**mtnC Enolase-phosphatase E1 in Pseudomonas aeruginosa**

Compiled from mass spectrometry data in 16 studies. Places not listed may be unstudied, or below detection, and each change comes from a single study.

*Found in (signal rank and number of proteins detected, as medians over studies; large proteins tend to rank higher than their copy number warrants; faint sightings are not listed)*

cultured cells; no. 1100 of 2700 (14 studies, middle half 820 to 1200)
cultured cells (Pseudomonas aeruginosa with Pseudomonas phage phiKZ); no. 1500 of 3000 (2 studies, 1200 to 1700)
intracellular in epithelial cells (Pseudomonas aeruginosa with Homo sapiens); no. 2400 of 4200 (1 study)

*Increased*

nutrient-replete growth vs 48 h nitrogen starvation, in Pseudomonas aeruginosa UCBPP-PA14 cells in MOPS minimal medium: 1.7× (n=4)

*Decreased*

hydrogen peroxide (2 h) vs untreated 2 h control, in Pseudomonas aeruginosa clinical isolate LESB58 grown in cation-adjusted Mueller-Hinton broth: 1.7× (n=4)

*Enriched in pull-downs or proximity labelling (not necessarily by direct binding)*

CyC32yne probe pull-down vs DMSO control pull-down, in total lysate of Pseudomonas aeruginosa PAO1: 2.6× (n=3)
100 µM D3 probe enrichment vs DMSO, in streptavidin enrichments of D3 probe-labelled proteins from Pseudomonas aeruginosa PAO1 cells: 2.3× (n=4)